== Trem6l CRKD-binding protein, Mus musculus ==

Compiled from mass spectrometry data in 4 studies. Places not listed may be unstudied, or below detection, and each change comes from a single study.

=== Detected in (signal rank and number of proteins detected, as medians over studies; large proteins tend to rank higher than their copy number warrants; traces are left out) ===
- lung neutrophils | #1900 of 4200 (1 study)
- blood myeloid cells | #2900 of 6000 (1 study)
- splenic red pulp macrophages | #3900 of 6400 (1 study)
- peritoneal macrophages | #4700 of 6800 (1 study)

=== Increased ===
- day 4 neutrophils vs day 0 progenitors, control cells, in neutrophils differentiated from mouse Hoxb8 cells for 4 days vs mouse Hoxb8 cell-derived progenitors, before differentiation: quantified only in d4 control (n=3)